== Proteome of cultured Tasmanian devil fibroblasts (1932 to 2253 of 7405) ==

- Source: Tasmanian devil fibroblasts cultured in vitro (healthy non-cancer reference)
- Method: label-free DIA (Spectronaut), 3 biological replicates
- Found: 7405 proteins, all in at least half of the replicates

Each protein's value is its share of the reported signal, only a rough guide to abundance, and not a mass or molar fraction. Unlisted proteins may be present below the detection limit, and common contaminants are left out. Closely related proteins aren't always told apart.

1932. SCAMP3, Secretory carrier-associated membrane protein [A0A7N4P604]; 48 ppm
1933. YTHDF3, YTH domain-containing family protein [G3W6E6]; 48 ppm
1934. SPAG9, Sperm associated antigen 9 [G3WQ17]; 48 ppm
1935. TSR2, Pre-rRNA-processing protein TSR2 homolog [A0A7N4NIK6]; 48 ppm
1936. USP47, Ubiquitin carboxyl-terminal hydrolase 47 [G3WI37]; 48 ppm
1937. ALDH6A1, Aldehyde dehydrogenase 6 family member A1 [A0A7N4PTR8]; 48 ppm
1938. ACTR10, Actin related protein 10 [A0A7N4P0V6]; 48 ppm
1939. CHORDC1, Cysteine and histidine-rich domain-containing protein 1 [G3W7R8]; 48 ppm
1940. LEMD3, LEM domain containing 3 [A0A7N4P4M2]; 48 ppm
1941. RRAS2, RAS related 2 [A0A7N4UWX6]; 48 ppm
1942. LOC100929673, Histone H2B [A0A7N4V0A1]; 48 ppm
1943. SRSF9, Serine and arginine rich splicing factor 9 [A0A7N4P817]; 48 ppm
1944. PPP2CB, Serine/threonine-protein phosphatase [G3W324]; 48 ppm
1945. TSPAN13, Tetraspanin 13 [A0A7N4PLX4]; 47 ppm
1946. YARS2, Tyrosine--tRNA ligase [G3VPN2]; 47 ppm
1947. ZNF207, Zinc finger protein 207 [G3X2G6]; 47 ppm
1948. GPAA1, Glycosylphosphatidylinositol anchor attachment 1 [G3VTB9]; 47 ppm
1949. CMAS, N-acylneuraminate cytidylyltransferase [G3WLL9]; 47 ppm
1950. ADAM17, ADAM metallopeptidase domain 17 [G3VVV2]; 47 ppm
1951. RAB22A, RAB22A, member RAS oncogene family [G3WUU4]; 47 ppm
1952. MAP2K3, Mitogen-activated protein kinase kinase 3 [A0A7N4PJL7]; 47 ppm
1953. SRA1, Steroid receptor RNA activator 1 [A0A7N4NSQ7]; 47 ppm
1954. NOC2L, Nucleolar complex protein 2 homolog [A0A7N4PL90]; 47 ppm
1955. TBC1D13, TBC1 domain family member 13 [A0A7N4PBD8]; 47 ppm
1956. MAPKAPK2, non-specific serine/threonine protein kinase [G3X0D0]; 47 ppm
1957. ACSS1, Acetyl-coenzyme A synthetase [G3VNY8]; 47 ppm
1958. PPM1B, protein-serine/threonine phosphatase [A0A7N4P668]; 47 ppm
1959. NUDCD2, NudC domain containing 2 [A0A7N4V7R4]; 47 ppm
1960. RABAC1, PRA1 family protein [A0A7N4NNW0]; 47 ppm
1961. TOMM20, Translocase of outer mitochondrial membrane 20 [A0A7N4V737]; 47 ppm
1962. AP1S2, AP complex subunit sigma [A0A7N4PQJ1]; 47 ppm
1963. PPOX, Protoporphyrinogen oxidase [A0A7N4NH69]; 47 ppm
1964. WDR37, WD repeat domain 37 [A0A7N4NIP0]; 47 ppm
1965. LOC100925572, Lysine--tRNA ligase [G3VGK8]; 47 ppm
1966. MIA3, SH3 domain-containing protein [G3W2H0]; 47 ppm
1967. GLRX, Glutaredoxin-1 [A0A7N4V0D0]; 47 ppm
1968. FNTA, Farnesyltransferase, CAAX box, alpha [A0A7N4PRQ8]; 47 ppm
1969. ELOVL1, Elongation of very long chain fatty acids protein 1 [G3VFS7]; 47 ppm
1970. PDE12, Phosphodiesterase 12 [A0A7N4NMJ1]; 47 ppm
1971. CNPY4, Canopy FGF signaling regulator 4 [A0A7N4NPB5]; 47 ppm
1972. FKBP7, peptidylprolyl isomerase [G3W8V4]; 47 ppm
1973. MAP3K11, mitogen-activated protein kinase kinase kinase [G3VMW0]; 47 ppm, detected in 2 of 3
1974. NOP2, SAM-dependent MTase RsmB/NOP-type domain-containing protein [A0A7N4PD62]; 47 ppm
1975. HAT1, Histone acetyltransferase type B catalytic subunit [A0A7N4NR93]; 46 ppm
1976. CHCHD4, CHCH domain-containing protein [A0A7N4V7R5]; 46 ppm
1977. COPS7A, COP9 signalosome subunit 7A [G3WS15]; 46 ppm
1978. HPF1, Histone PARylation factor 1 [G3WD90]; 46 ppm
1979. EMILIN1, Elastin microfibril interfacer 1 [A0A7N4NXQ6]; 46 ppm
1980. BOLA1, BolA family member 1 [G3VKU1]; 46 ppm
1981. LANCL1, LanC like 1 [A0A7N4PSS3]; 46 ppm
1982. NIF3L1, NIF3-like protein 1 [G3WHH7]; 46 ppm
1983. MAP1LC3B, Microtubule associated protein 1 light chain 3 beta [A0A7N4V1K7]; 46 ppm
1984. RABGGTA, Geranylgeranyl transferase type-2 subunit alpha [G3VR14]; 46 ppm
1985. SYNE1, Spectrin repeat containing nuclear envelope protein 1 [G3WVT7]; 46 ppm
1986. NSA2, Ribosome biogenesis protein NSA2 homolog [G3WZG1]; 46 ppm
1987. CCAR1, Cell division cycle and apoptosis regulator 1 [A0A7N4NMT5]; 46 ppm
1988. ARL2, ADP-ribosylation factor-like protein 2 [G3VKZ5]; 46 ppm
1989. LNPK, Endoplasmic reticulum junction formation protein lunapark [A0A7N4P3K5]; 46 ppm
1990. FKBP8, peptidylprolyl isomerase [G3VW42]; 46 ppm
1991. NEK6, NIMA related kinase 6 [G3WT89]; 46 ppm
1992. VPS36, Vacuolar protein-sorting-associated protein 36 [A0A7N4PUD8]; 46 ppm
1993. AK1, Adenylate kinase 1 [G3X212]; 46 ppm
1994. PQBP1, WW domain-containing protein [G3VFG7]; 46 ppm
1995. PDCL3, Phosducin like 3 [A0A7N4P8M6]; 46 ppm
1996. PPP1R8, Protein phosphatase 1 regulatory subunit 8 [G3WQA9]; 46 ppm
1997. XRN2, 5'-3' exoribonuclease [A0A7N4Q0W6]; 46 ppm
1998. ARHGEF18, Rho guanine nucleotide exchange factor 18 [A0A7N4NJ32]; 46 ppm
1999. MAPK6, mitogen-activated protein kinase [G3WXJ2]; 46 ppm
2000. CASK, Calcium/calmodulin dependent serine protein kinase [A0A7N4PRX1]; 46 ppm
2001. USP10, Ubiquitin carboxyl-terminal hydrolase [G3VXK5]; 46 ppm
2002. PPM1A, protein-serine/threonine phosphatase [A0A7N4P4U6]; 46 ppm
2003. PGAM5, PGAM family member 5, mitochondrial serine/threonine protein phosphatase [G3W978]; 46 ppm
2004. GNPDA1, Glucosamine-6-phosphate isomerase [G3WIU8]; 46 ppm
2005. CREB1, cAMP responsive element binding protein 1 [A0A7N4UYD2]; 46 ppm
2006. RAE1, Ribonucleic acid export 1 [A0A7N4PPG5]; 46 ppm
2007. AMACR, Alpha-methylacyl-CoA racemase [A0A7N4V1M2]; 46 ppm
2008. TKTL1, Transketolase signature 1 domain-containing protein [G3W8C3]; 46 ppm
2009. CHUK, Inhibitor of nuclear factor kappa-B kinase subunit alpha [A0A7N4PZG0]; 46 ppm
2010. ABCF3, ATP binding cassette subfamily F member 3 [A0A7N4PH32]; 46 ppm
2011. SRSF11, Serine and arginine rich splicing factor 11 [A0A7N4NRJ8]; 46 ppm
2012. ACIN1, Apoptotic chromatin condensation inducer 1 [A0A7N4NLA0]; 46 ppm
2013. KIDINS220, Kinase D interacting substrate 220 [G3WIV1]; 46 ppm
2014. ATP11C, Phospholipid-transporting ATPase [G3WA89]; 45 ppm
2015. PRKD1, Serine/threonine-protein kinase [A0A7N4P9B8]; 45 ppm
2016. UNK, Unk zinc finger [G3WZL2]; 45 ppm
2017. CD109, CD109 molecule [G3W415]; 45 ppm
2018. FAF1, Fas associated factor 1 [G3WCB2]; 45 ppm
2019. ECI2, Enoyl-CoA delta isomerase 2 [A0A7N4PYD5]; 45 ppm
2020. CSNK2A2, Casein kinase 2 alpha 2 [G3VL10]; 45 ppm
2021. INTS3, Integrator complex subunit 3 [A0A7N4PX57]; 45 ppm
2022. MTX1, Metaxin [G3W126]; 45 ppm
2023. CPQ, Carboxypeptidase Q [G3W6W7]; 45 ppm
2024. SMIM20, Small integral membrane protein 20 [A0A7N4V5I6]; 45 ppm
2025. LOC100934493, Cytochrome c oxidase subunit 6C [G3VWL7]; 45 ppm
2026. NUP54, Nucleoporin 54 [G3VL03]; 45 ppm
2027. MAP4K4, Mitogen-activated protein kinase kinase kinase kinase 4 [G3VHS5]; 45 ppm
2028. NAA10, N-terminal amino-acid N(alpha)-acetyltransferase NatA [A0A7N4PR93]; 45 ppm
2029. NDUFS8, NADH dehydrogenase [ubiquinone] iron-sulfur protein 8, mitochondrial [A0A7N4V4G4]; 45 ppm
2030. GRSF1, G-rich RNA sequence binding factor 1 [G3X1Y3]; 45 ppm
2031. NHLRC2, NHL repeat containing 2 [A0A7N4NT71]; 45 ppm
2032. TRNT1, tRNA nucleotidyl transferase 1 [G3X3N2]; 45 ppm
2033. NUMA1, Nuclear mitotic apparatus protein 1 [A0A7N4V0A7]; 45 ppm
2034. A0A7N4P4A0, 14 kDa phosphohistidine phosphatase; 45 ppm
2035. SWAP70, Switching B cell complex subunit SWAP70 [G3X2W1]; 45 ppm
2036. PRKG1, cGMP-dependent protein kinase [A0A7N4PZK6]; 45 ppm
2037. DHX8, RNA helicase [A0A7N4PDK8]; 45 ppm
2038. LSM2, U6 snRNA-associated Sm-like protein LSm2 [A0A7N4PCU3]; 45 ppm
2039. LRRC47, Leucine rich repeat containing 47 [G3VZ91]; 45 ppm
2040. POLDIP2, DNA polymerase delta interacting protein 2 [A0A7N4NJB4]; 45 ppm
2041. RFC4, AAA+ ATPase domain-containing protein [G3WXG7]; 45 ppm
2042. CCDC124, Coiled-coil domain containing 124 [A0A7N4PN25]; 44 ppm
2043. PTPN9, Protein tyrosine phosphatase non-receptor type 9 [A0A7N4P9D1]; 44 ppm
2044. BOP1, Ribosome biogenesis protein BOP1 [G3VCT7]; 44 ppm
2045. EXOC2, Exocyst complex component 2 [A0A7N4NGA0]; 44 ppm
2046. NINJ1, Ninjurin 1 [G3W9Y0]; 44 ppm
2047. RPS6KB1, Ribosomal protein S6 kinase [A0A7N4PZ99]; 44 ppm
2048. STXBP1, Syntaxin binding protein 1 [G3X0W3]; 44 ppm
2049. STAT3, Signal transducer and activator of transcription [G3WPV2]; 44 ppm
2050. ND1, NADH-ubiquinone oxidoreductase chain 1 [G1FKB8]; 44 ppm
2051. CORO1A, Coronin [G3WC09]; 44 ppm
2052. NUP107, Nuclear pore complex protein [G3WB34]; 44 ppm
2053. GRHPR, Glyoxylate and hydroxypyruvate reductase [G3WTH0]; 44 ppm
2054. PPP5C, Serine/threonine-protein phosphatase [G3VLF4]; 44 ppm
2055. RNF13, RING-type E3 ubiquitin transferase [A0A7N4P5Y2]; 44 ppm
2056. DHODH, Dihydroorotate dehydrogenase (quinone), mitochondrial [A0A7N4V203]; 44 ppm
2057. ACOT8, Acyl-CoA thioesterase 8 [A0A7N4PA84]; 44 ppm
2058. AP3M1, AP-3 complex subunit mu-1 [G3W7V1]; 44 ppm
2059. MSH6, DNA mismatch repair protein [G3W1H2]; 44 ppm
2060. FADS1, Fatty acid desaturase 1 [A0A7N4UZ92]; 44 ppm
2061. TOR1AIP2, Torsin 1A interacting protein 2 [A0A7N4PFZ6]; 44 ppm
2062. DECR2, Peroxisomal 2,4-dienoyl-CoA reductase [(3E)-enoyl-CoA-producing] [A0A7N4PQG1]; 44 ppm
2063. SERHL2, Serine hydrolase like 2 [A0A7N4Q182]; 44 ppm
2064. SRPRA, SRP receptor subunit alpha [G3W5C0]; 44 ppm
2065. WDFY1, WD repeat and FYVE domain containing 1 [A0A7N4Q0N3]; 44 ppm
2066. UFD1, Ubiquitin recognition factor in ER associated degradation 1 [A0A7N4P8N5]; 44 ppm
2067. SLTM, SAFB like transcription modulator [G3WRS8]; 44 ppm
2068. LIN7C, Protein lin-7 homolog [A0A7N4P1M7]; 44 ppm
2069. PDK3, Protein-serine/threonine kinase [G3WQT5]; 44 ppm
2070. BRIX1, Ribosome biogenesis protein BRX1 homolog [G3WB09]; 44 ppm
2071. FLOT1, Flotillin [A0A7N4P2Z1]; 44 ppm
2072. NUP214, Nucleoporin 214 [G3WXU8]; 44 ppm
2073. EZR, Ezrin [G3W6E9]; 43 ppm
2074. STAT5B, Signal transducer and activator of transcription [G3VMK2]; 43 ppm
2075. MVK, Mevalonate kinase [A0A7N4PV94]; 43 ppm
2076. HP1BP3, Heterochromatin protein 1 binding protein 3 [A0A7N4NWR2]; 43 ppm
2077. GNAS, GNAS complex locus [G3WK67]; 43 ppm
2078. A0A7N4PU74, PWI domain-containing protein; 43 ppm
2079. POLR2A, DNA-directed RNA polymerase subunit [G3VJ85]; 43 ppm
2080. GNL3, G domain-containing protein [G3VV63]; 43 ppm
2081. MAN2B2, Alpha-mannosidase [A0A7N4P2J7]; 43 ppm
2082. TPMT, Thiopurine S-methyltransferase [A0A7N4PUT2]; 43 ppm
2083. EIF2AK2, Eukaryotic translation initiation factor 2 alpha kinase 2 [G3VEM0]; 43 ppm
2084. CHSY1, Hexosyltransferase [A0A7N4NUN2]; 43 ppm
2085. SMAP2, Small ArfGAP2 [G3W096]; 43 ppm
2086. P2RX7, P2X purinoceptor [G3WT48]; 43 ppm
2087. PRKAA1, Acetyl-CoA carboxylase kinase [A0A7N4PKM2]; 43 ppm
2088. BCL10, BCL10 immune signaling adaptor [A0A7N4PTD5]; 43 ppm
2089. G3VDS5, Ig-like domain-containing protein; 43 ppm
2090. TSTD3, Sulfurtransferase [G3WIF1]; 43 ppm
2091. PSMG1, Proteasome assembly chaperone 1 [G3W230]; 43 ppm
2092. APH1B, Gamma-secretase subunit APH-1 [A0A7N4P7D8]; 43 ppm
2093. LOC100921442, LRR binding FLII interacting protein 1 [A0A7N4P9T8]; 43 ppm
2094. ARHGAP17, Rho GTPase activating protein 17 [A0A7N4Q1S3]; 43 ppm
2095. EXOSC8, Exosome component 8 [G3VT50]; 43 ppm
2096. CHP1, Calcineurin like EF-hand protein 1 [G3WW99]; 43 ppm
2097. F11R, Junctional adhesion molecule A [A0A7N4NYU3]; 43 ppm
2098. GOLPH3, Golgi phosphoprotein 3 [A0A7N4NQQ2]; 43 ppm
2099. NDUFB3, NADH dehydrogenase [ubiquinone] 1 beta subcomplex subunit 3 [G3WKB3]; 43 ppm
2100. LAMB2, Laminin subunit beta 2 [A0A7N4Q0S7]; 43 ppm
2101. ALAD, Delta-aminolevulinic acid dehydratase [A0A7N4PY89]; 43 ppm
2102. PLCD1, Phosphoinositide phospholipase C [G3W0U2]; 43 ppm
2103. ATG13, Autophagy-related protein 13 [A0A7N4NZW4]; 43 ppm
2104. CPSF1, Cleavage and polyadenylation specific factor 1 [G3VWC5]; 43 ppm
2105. B3GLCT, Beta 3-glucosyltransferase [A0A7N4PDF8]; 43 ppm
2106. NFU1, NFU1 iron-sulfur cluster scaffold homolog, mitochondrial [A0A7N4PCW8]; 43 ppm
2107. NAALADL2, N-acetylated alpha-linked acidic dipeptidase like 2 [A0A7N4NVF3]; 43 ppm
2108. CDK18, Cyclin dependent kinase 18 [G3WR55]; 42 ppm
2109. TRAPPC6B, Trafficking protein particle complex 6B [A0A7N4PIS6]; 42 ppm
2110. ACP6, Acid phosphatase 6, lysophosphatidic [G3X0W5]; 42 ppm
2111. ADSS1, Adenylosuccinate synthetase isozyme 1 [G3W9A8]; 42 ppm
2112. PCNP, PEST proteolytic signal-containing nuclear protein [G3W3S0]; 42 ppm
2113. MYG1, MYG1 exonuclease [G3VSV9]; 42 ppm
2114. XPO5, Exportin 5 [A0A7N4V720]; 42 ppm
2115. ENY2, Transcription and mRNA export factor ENY2 [A0A7N4NJI7]; 42 ppm
2116. ALDH16A1, Aldehyde dehydrogenase domain-containing protein [A0A7N4P040]; 42 ppm
2117. FBN1, Fibrillin 1 [A0A7N4UZH5]; 42 ppm
2118. CAB39, Calcium binding protein 39 [G3VQU1]; 42 ppm
2119. OSBPL2, Oxysterol-binding protein [A0A7N4PUJ1]; 42 ppm
2120. RFC5, Replication factor C subunit 5 [A0A7N4NL47]; 42 ppm
2121. FKBP15, peptidylprolyl isomerase [A0A7N4P575]; 42 ppm
2122. ACAD11, Acyl-CoA dehydrogenase family member 11 [G3WRZ4]; 42 ppm
2123. XRN1, 5'-3' exoribonuclease 1 [G3WUI6]; 42 ppm
2124. MRPS23, Mitochondrial ribosomal protein S23 [G3VWQ9]; 42 ppm
2125. PELO, Protein pelota homolog [A0A7N4PFY1]; 42 ppm
2126. YBX3, CSD domain-containing protein [G3VKK4]; 42 ppm
2127. LOC100915785, Nudix hydrolase domain-containing protein [G3VNR2]; 42 ppm, detected in 2 of 3
2128. ERC1, ELKS/RAB6-interacting/CAST family member 1 [A0A7N4PR04]; 42 ppm
2129. TBCD, Tubulin-specific chaperone D [A0A7N4NU92]; 42 ppm
2130. YIPF4, Protein YIPF [G3VB38]; 42 ppm
2131. WDR43, WD repeat domain 43 [A0A7N4PFI2]; 42 ppm
2132. DDRGK1, DDRGK domain-containing protein 1 [G3VMM0]; 42 ppm
2133. ILVBL, 2-hydroxyacyl-CoA lyase 2 [A0A7N4V3C5]; 42 ppm
2134. NDUFA9, NADH:ubiquinone oxidoreductase subunit A9 [A0A7N4V0B2]; 42 ppm
2135. POLA2, DNA polymerase alpha subunit B [G3VB55]; 42 ppm
2136. DVL3, Dishevelled segment polarity protein 3 [A0A7N4PJ30]; 42 ppm
2137. TRMT2A, tRNA (uracil(54)-C(5))-methyltransferase [A0A7N4PTA4]; 42 ppm
2138. SIN3B, SIN3 transcription regulator family member B [G3VPS8]; 42 ppm
2139. KRR1, KRR1 small subunit processome component [G3VF94]; 42 ppm
2140. SLC66A3, Solute carrier family 66 member 3 [A0A7N4PV58]; 42 ppm
2141. RBM39, RNA binding motif protein 39 [G3X2S9]; 42 ppm
2142. MFF, Mitochondrial fission factor [A0A7N4PV31]; 42 ppm
2143. EFL1, Tr-type G domain-containing protein [A0A7N4NYU4]; 42 ppm
2144. LOC100917402, Phosphatidylinositol transfer protein beta [G3WDL8]; 42 ppm
2145. FAM120B, Constitutive coactivator of peroxisome proliferator-activated receptor gamma [A0A7N4V0L6]; 42 ppm
2146. DARS2, Aspartyl-tRNA synthetase 2, mitochondrial [A0A7N4PNB3]; 42 ppm
2147. TAB3, TGF-beta activated kinase 1 (MAP3K7) binding protein 3 [G3WZA0]; 42 ppm
2148. CLIP1, CAP-Gly domain-containing protein [A0A7N4PW90]; 42 ppm
2149. DDX46, ATP-dependent RNA helicase [G3WND7]; 42 ppm
2150. PITPNA, Phosphatidylinositol transfer protein alpha [G3VLM2]; 42 ppm
2151. ARMC8, Armadillo repeat-containing protein 8 [G3VYC8]; 42 ppm
2152. CPXM1, Carboxypeptidase X, M14 family member 1 [A0A7N4PSM7]; 41 ppm
2153. MRPL17, Large ribosomal subunit protein bL17m [A0A7N4PGL9]; 41 ppm
2154. LOC100915670, Transferrin-like domain-containing protein [G3WL58]; 41 ppm
2155. PLD3, Phospholipase D family member 3 [G3VES0]; 41 ppm
2156. EPN2, Epsin 2 [A0A7N4PR89]; 41 ppm
2157. PTDSS2, Phosphatidylserine synthase [A0A7N4NYT2]; 41 ppm
2158. ABCB7, ATP binding cassette subfamily B member 7 [G3VMT2]; 41 ppm
2159. SON, SON DNA and RNA binding protein [G3W2A0]; 41 ppm
2160. CACNA2D1, Calcium voltage-gated channel auxiliary subunit alpha2delta 1 [G3WGR8]; 41 ppm
2161. HIBCH, 3-hydroxyisobutyryl-CoA hydrolase [G3WP61]; 41 ppm
2162. BCL2L10, Bcl-2 Bcl-2 homology region 1-3 domain-containing protein [A0A7N4P7T7]; 41 ppm
2163. GBF1, Golgi brefeldin A resistant guanine nucleotide exchange factor 1 [G3X3M7]; 41 ppm
2164. U2SURP, U2 snRNP associated SURP domain containing [G3WND5]; 41 ppm
2165. TRAPPC3, Trafficking protein particle complex 3 [A0A7N4NRU4]; 41 ppm
2166. SUCLG1, Succinate--CoA ligase [G3VR96]; 41 ppm
2167. TIMM13, Tim10-like domain-containing protein [A0A7N4NNL6]; 41 ppm
2168. LOC100925961, Cytochrome P450 family 2 subfamily F member 1 [A0A7N4V7N2]; 41 ppm
2169. RBBP7, RB binding protein 7, chromatin remodeling factor [G3VF23]; 41 ppm
2170. MFSD3, Major facilitator superfamily domain containing 3 [G3W9C2]; 41 ppm
2171. RP2, Protein XRP2 [A0A7N4PLN9]; 41 ppm
2172. EPN3, Epsin 3 [G3VQA4]; 41 ppm
2173. ENPP4, Ectonucleotide pyrophosphatase/phosphodiesterase 4 [A0A7N4PXW7]; 41 ppm
2174. NUP43, Nucleoporin 43 [G3WYT6]; 41 ppm
2175. DERPC, DERPC proline and glycine rich nuclear protein [A0A7N4NGY8]; 41 ppm
2176. PUDP, Pseudouridine 5'-phosphatase [G3W9C5]; 41 ppm
2177. CDC73, Cell division cycle 73 [G3WK49]; 41 ppm
2178. TWF2, Twinfilin actin binding protein 2 [A0A7N4Q109]; 40 ppm
2179. CHMP5, Charged multivesicular body protein 5 [G3W969]; 40 ppm
2180. CHPF, Hexosyltransferase [A0A7N4P6L0]; 40 ppm
2181. CRK, CRK proto-oncogene, adaptor protein [A0A7N4NLW3]; 40 ppm
2182. LOC100932624, Zinc finger with KRAB and SCAN domains 8 [G3VJ09]; 40 ppm
2183. MON2, Protein MON2 homolog [A0A7N4PVU1]; 40 ppm
2184. TIMP3, TIMP metallopeptidase inhibitor 3 [A0A7N4PKE4]; 40 ppm
2185. GOLM1, Golgi membrane protein 1 [G3W1F4]; 40 ppm
2186. ATP6V1H, V-type proton ATPase subunit H [A0A7N4P880]; 40 ppm
2187. FUT8, Alpha-(1,6)-fucosyltransferase [A0A7N4PTB2]; 40 ppm
2188. EEA1, Early endosome antigen 1 [A0A7N4PHM6]; 40 ppm
2189. TMBIM6, Bax inhibitor 1 [A0A7N4NYB3]; 40 ppm
2190. PPP1R14B, Protein phosphatase 1 regulatory subunit 14 [A0A7N4PVV6]; 40 ppm
2191. BYSL, Bystin like [G3VMU2]; 40 ppm
2192. PRKAR1B, Protein kinase cAMP-dependent type I regulatory subunit beta [G3WA11]; 40 ppm
2193. ZW10, Zw10 kinetochore protein [G3WIT0]; 40 ppm
2194. SSBP1, Single-stranded DNA-binding protein, mitochondrial [G3VF75]; 40 ppm
2195. MAPK14, Mitogen-activated protein kinase 14 [A0A7N4NGT3]; 40 ppm
2196. CPSF7, Cleavage and polyadenylation specific factor 7 [A0A7N4V2Z7]; 40 ppm
2197. DPM3, Dolichol-phosphate mannosyltransferase subunit 3 [A0A7N4P357]; 40 ppm
2198. NOP10, Nucleolar protein 10 [A0A7N4NYJ8]; 40 ppm
2199. INF2, Inverted formin 2 [G3WBB9]; 40 ppm
2200. CLEC16A, C-type lectin domain containing 16A [A0A7N4PKN1]; 40 ppm
2201. PALS2, Protein associated with LIN7 2, MAGUK p55 family member [A0A7N4P843]; 40 ppm
2202. SNX18, Sorting nexin 18 [A0A7N4NY36]; 40 ppm
2203. PPFIBP1, SAM domain-containing protein [G3VGY2]; 40 ppm
2204. TMX2, Thioredoxin-related transmembrane protein 2 [G3WT70]; 40 ppm
2205. PPP4R1, Protein phosphatase 4 regulatory subunit 1 [A0A7N4V0C7]; 40 ppm
2206. HECTD4, HECT domain E3 ubiquitin protein ligase 4 [G3W298]; 39 ppm
2207. MMS19, MMS19 nucleotide excision repair protein [A0A7N4P1G1]; 39 ppm
2208. PIGT, Phosphatidylinositol glycan anchor biosynthesis class T [A0A7N4Q1C3]; 39 ppm
2209. AP3S1, Adaptor related protein complex 3 subunit sigma 1 [A0A7N4PMT2]; 39 ppm
2210. SLK, non-specific serine/threonine protein kinase [G3WYI9]; 39 ppm
2211. AGL, Glycogen debranching enzyme [G3WP18]; 39 ppm
2212. CDKN2AIP, CDKN2A interacting protein [A0A7N4NXM3]; 39 ppm
2213. CIAO1, Probable cytosolic iron-sulfur protein assembly protein CIAO1 [A0A7N4V6L4]; 39 ppm
2214. NUP88, Nucleoporin 88 [G3VEV3]; 39 ppm
2215. SMPD4, Sphingomyelin phosphodiesterase 4 [A0A7N4NJ58]; 39 ppm
2216. KLHDC4, Kelch domain containing 4 [G3WZJ4]; 39 ppm
2217. IST1, IST1 homolog [A0A7N4NWC9]; 39 ppm
2218. STX5, Syntaxin 5 [A0A7N4NZV2]; 39 ppm
2219. CCDC25, Coiled-coil domain-containing protein 25 [G3X265]; 39 ppm
2220. LOC100919759, Alpha-L-fucosidase [A0A7N4V0J7]; 39 ppm
2221. TMEM263, Transmembrane protein 263 [A0A7N4V1Y0]; 39 ppm
2222. RMDN1, Regulator of microtubule dynamics 1 [G3VUI1]; 39 ppm
2223. NDUFA1, NADH dehydrogenase [ubiquinone] 1 alpha subcomplex subunit 1 [A0A7N4PJ02]; 39 ppm
2224. PNPT1, polyribonucleotide nucleotidyltransferase [A0A7N4PBW7]; 39 ppm
2225. STXBP3, Syntaxin binding protein 3 [G3WXV5]; 39 ppm
2226. SNW1, SNW domain-containing protein 1 [G3WZ77]; 39 ppm
2227. BOLL, Boule homolog, RNA binding protein [G3X0U8]; 39 ppm, detected in 2 of 3
2228. RTCA, RNA 3'-terminal-phosphate cyclase (ATP) [A0A7N4NH01]; 39 ppm
2229. CCDC47, PAT complex subunit CCDC47 [G3WHB6]; 39 ppm
2230. ATR, Serine/threonine-protein kinase ATR [G3WTE6]; 39 ppm
2231. PRRC1, Non-canonical purine NTP phosphatase/PRRC1 domain-containing protein [A0A7N4NP42]; 39 ppm
2232. TMEM165, GDT1 family protein [G3VVR0]; 39 ppm
2233. NFIA, Nuclear factor 1 [A0A7N4NWB5]; 39 ppm
2234. TIMM17A, Mitochondrial import inner membrane translocase subunit TIM17 [A0A7N4P3T2]; 39 ppm
2235. MBD2, MBD domain-containing protein [A0A7N4PPK8]; 39 ppm
2236. SEMA3A, Semaphorin 3A [A0A7N4P9M9]; 39 ppm
2237. PGP, Phosphoglycolate phosphatase [A0A7N4PD25]; 39 ppm
2238. ACADL, Long-chain specific acyl-CoA dehydrogenase, mitochondrial [A0A7N4NTD1]; 39 ppm
2239. CLPP, ATP-dependent Clp protease proteolytic subunit [G3WAY9]; 39 ppm
2240. RPF2, Ribosome production factor 2 homolog [G3VH44]; 39 ppm
2241. RAB29, Ras-related protein Rab [A0A7N4PFZ7]; 39 ppm
2242. PCCB, Propionyl-CoA carboxylase subunit beta [G3VIF8]; 39 ppm
2243. GTF2I, General transcription factor IIi [A0A7N4NKR1]; 39 ppm
2244. SUPT5H, Transcription elongation factor SPT5 [A0A7N4NVD3]; 39 ppm
2245. ADO, 2-aminoethanethiol dioxygenase [A0A7N4NKY1]; 39 ppm
2246. CLNS1A, Methylosome subunit pICln [A0A7N4NMY7]; 39 ppm
2247. ATL2, Atlastin GTPase 2 [G3WXD8]; 39 ppm
2248. EIF2D, Eukaryotic translation initiation factor 2D [A0A7N4PB58]; 39 ppm
2249. ERMP1, Endoplasmic reticulum metallopeptidase 1 [A0A7N4P150]; 38 ppm
2250. ARHGEF40, Rho guanine nucleotide exchange factor 40 [A0A7N4P247]; 38 ppm
2251. KLC1, Kinesin light chain [A0A7N4NUM0]; 38 ppm
2252. DERA, deoxyribose-phosphate aldolase [G3WHM0]; 38 ppm
2253. AGO2, Protein argonaute-2 [G3W6U2]; 38 ppm